LOC_Os11g33330 (Xaa-Pro aminopeptidase) in Oryza sativa

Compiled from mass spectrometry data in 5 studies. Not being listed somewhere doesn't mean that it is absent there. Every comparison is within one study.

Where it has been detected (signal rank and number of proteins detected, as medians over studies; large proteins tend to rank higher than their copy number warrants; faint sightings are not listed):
seed [#750 of 6000 (1 study)]
leaf [#1000 of 7700 (4 studies, 810 to 5500)]
leaf (Oryza sativa with Magnaporthe oryzae) [#620 of 2300 (1 study)]
anther [#960 of 1700 (1 study)]